Protein composition of normal human liver S9 fractions (1 to 212 of 850)

S9 fractions were prepared from frozen normal human liver tissue by homogenizing in saline, spinning at 9,000 g and removing the lipid layer. The supernatant keeps the cytosol and the microsomes, so it contains most soluble and endoplasmic reticulum drug-metabolizing enzymes. It is widely used in drug metabolism studies. The fractions were analyzed by data-dependent LC-MS/MS as part of a large study of how genetic variation shapes protein levels in the human liver.

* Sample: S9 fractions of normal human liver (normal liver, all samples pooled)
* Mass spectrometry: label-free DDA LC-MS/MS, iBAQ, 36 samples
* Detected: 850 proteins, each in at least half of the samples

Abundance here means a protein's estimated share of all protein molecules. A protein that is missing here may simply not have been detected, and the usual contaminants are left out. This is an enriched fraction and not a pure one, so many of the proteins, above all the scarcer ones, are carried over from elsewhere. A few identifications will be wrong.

Gene,Share (ppm),Detected in
ADH1B,50000,36/36
FABP1,40000,36/36
ALB,28000,36/36
PEBP1,23000,36/36
GSTA1,22000,36/36
ADH4,16000,36/36
ALDOB,15000,36/36
SOD1,15000,36/36
ACTG1,8800,36/36
CPS1,8800,36/36
RIDA,8700,36/36
GAPDH,8400,36/36
ALDH2,8400,36/36
ADH1C,7900,36/36
ALDH1A1,7700,36/36
ARG1,7100,36/36
PPIA,6900,36/36
CES1,6800,36/36
IGKC,6400,36/36
ASS1,6100,36/36
HMGCS2,5900,36/36
FBP1,5700,36/36
DDT/DDTL,5700,36/36
PRDX6,5600,36/36
HSPE1,5600,36/36
DBI,5300,36/36
BHMT,5300,36/36
PRDX1,5300,36/36
RPS27A/UBA52/UBB/…,5000,36/36
ECHS1,5000,36/36
TPI1,4900,36/36
IGHG1,4900,36/36
SULT2A1,4800,36/36
UGP2,4700,36/36
ENO1,4500,36/36
AGXT,3800,36/36
AKR1C1,3800,36/36
CYB5A,3700,36/36
LDHA,3700,36/36
ACAT1,3700,36/36
FTCD,3700,36/36
TMSB4X,3600,36/36
DCXR,3600,36/36
ADH6,3600,36/36
GLUD1/GLUD2,3400,36/36
IDH1,3400,36/36
PFN1,3400,36/36
SOD2,3300,36/36
GRHPR,3300,36/36
EEF1A1P5/EEF1A1,3200,36/36
PRDX2,3200,36/36
MIF,3000,34/36
HP/HPR,3000,36/36
CFL1,2900,36/36
SORD,2900,36/36
CAT,2800,36/36
MDH2,2800,36/36
CBR1,2800,36/36
GOT1,2700,36/36
TXN,2600,36/36
IDH2,2600,36/36
ACAA2,2600,36/36
GSTO1,2500,36/36
AKR1A1,2400,36/36
PTGR1,2400,36/36
EPHX1,2400,36/36
HPD,2300,36/36
GOT2,2300,36/36
ALDH1L1,2300,36/36
HSPD1,2200,36/36
ADH1A,2200,36/36
SHMT1,2000,36/36
P4HB,2000,36/36
HINT1,2000,36/36
CTSD,2000,36/36
TST,2000,36/36
CA1,2000,36/36
HSP90AA1,2000,36/36
CALM3/CALM2/CALM1,2000,36/36
AKR7A3,1900,36/36
DECR1,1900,36/36
PGK1,1800,36/36
HADH,1800,36/36
CA2,1800,36/36
PARK7,1800,36/36
ALDH4A1,1700,36/36
OTC,1700,36/36
IGLC3/IGLC2,1600,36/36
TKFC,1600,36/36
NNMT,1600,36/36
ETFB,1600,36/36
FAH,1600,36/36
PBLD,1600,36/36
PGM1,1600,36/36
SELENBP1,1500,36/36
ALDH6A1,1500,36/36
APOA1,1500,36/36
PGAM1,1500,36/36
ABAT,1500,36/36
ADH5,1500,36/36
ORM1,1500,36/36
HAO1,1500,36/36
ETFA,1400,36/36
ACY1,1400,36/36
YWHAZ,1400,36/36
ABHD14B,1400,36/36
GSTM1,1400,24/36
GATM,1400,36/36
MDH1,1400,36/36
PCK2,1400,36/36
CSTB,1300,36/36
AKR1C4,1300,36/36
SERPINA1,1300,36/36
CMBL,1300,36/36
GPI,1300,36/36
AOX1,1200,36/36
MPST,1200,36/36
QDPR,1200,36/36
PRDX5,1200,36/36
CRYZ,1200,36/36
MT2A/MT1M/MT1E,1200,34/36
PSME1,1200,36/36
BLVRB,1200,36/36
PSME2,1200,36/36
TUBA1B,1200,36/36
SULT1A1,1100,36/36
NME2/NME2P1,1100,36/36
GPD1,1100,36/36
ACOX2,1100,36/36
LAP3,1100,36/36
UGDH,1100,36/36
ASL,1100,36/36
ACADM,1100,36/36
HMGCL,1100,36/36
ACADSB,1100,36/36
ACAA1,1100,36/36
GLRX,1100,36/36
MAT1A,1000,36/36
ESD,1000,36/36
HSP90B1,1000,36/36
HSPA5,1000,36/36
ECH1,1000,36/36
KHK,1000,36/36
FTL,990,33/36
CNDP2,980,36/36
ALDH9A1,980,36/36
MTHFD1,980,36/36
PDIA3,960,36/36
FASN,940,36/36
ACSL1,900,36/36
TF,900,36/36
NIT2,890,36/36
HGD,890,36/36
CYCS,880,36/36
GSTA2,870,32/36
HSPA8,860,36/36
TUBB4B/TUBB4A,850,36/36
TALDO1,850,36/36
ACO1,850,36/36
PYGL,840,36/36
GLYAT,840,36/36
ACADS,840,36/36
ATP5F1B,830,36/36
ACAT2,820,36/36
HSD17B10,800,36/36
TKT,790,36/36
GDI2,790,36/36
IGHA1,790,36/36
DPYS,790,36/36
CALR,790,36/36
PPIB,750,36/36
ACOT13,750,33/36
CTSB,750,36/36
ALDH7A1,740,36/36
YWHAE,740,36/36
ATP5F1A,740,36/36
CMPK1,740,36/36
RPLP1,730,34/36
ARHGDIA,720,35/36
RPLP2,710,36/36
ACSM2B,700,36/36
TMT1A,690,36/36
COMT,680,36/36
EEF2,670,36/36
KRT8,670,36/36
AHCY,660,36/36
GPT,660,36/36
GSTT1,660,33/36
TPM4,640,36/36
CTH,640,36/36
EIF5A/EIF5AL1,630,36/36
PKLR,620,36/36
PGRMC1,600,36/36
GLO1,600,36/36
HSD17B4,600,36/36
CRYL1,590,36/36
HMGB1,590,35/36
PHGDH,590,36/36
APRT,590,36/36
IGHG2,560,35/36
DEFA3/DEFA1,550,30/36
FH,540,36/36
AKR1C2,540,35/36
C11orf54,540,36/36
KRT18,540,36/36
AK2,520,36/36
EEF1G,520,36/36
GNMT,510,36/36
MSN,510,36/36
QPRT,510,34/36
ALAD,490,36/36
NADK2,480,36/36

Values are each protein's share of the total molar protein signal, not absolute amounts. The list is typically hepatic: alcohol dehydrogenases ADH1B, ADH4, ADH1C and ADH6 and aldehyde dehydrogenases ALDH2 and ALDH1A1 rank high, as do liver fatty acid-binding protein and albumin. The urea-cycle enzymes CPS1, ARG1 and ASS1 are also among the most abundant proteins. Immunoglobulins from plasma retained in the unperfused tissue are also detected.